Equus caballus AHSA1 Activator of HSP90 ATPase activity 1

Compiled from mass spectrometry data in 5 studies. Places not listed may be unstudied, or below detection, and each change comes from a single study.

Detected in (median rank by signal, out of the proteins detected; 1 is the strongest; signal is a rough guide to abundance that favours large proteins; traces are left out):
- articular cartilage: rank 360 of 3000 (1 study)
- superficial digital flexor tendon: rank 1100 of 4600 (1 study)
- common digital extensor tendon: rank 1000 of 3800 (1 study)
- deep digital flexor tendon: rank 1100 of 3900 (1 study)
- left ventricle: rank 1400 of 4500 (1 study)
- right atrium: rank 1600 of 4800 (1 study)
- right ventricle: rank 1500 of 4600 (1 study)
- left atrium: rank 1800 of 4500 (1 study)
- myofibroblasts: rank 1500 of 3200 (1 study)
- endometrium: rank 1200 of 2000 (1 study)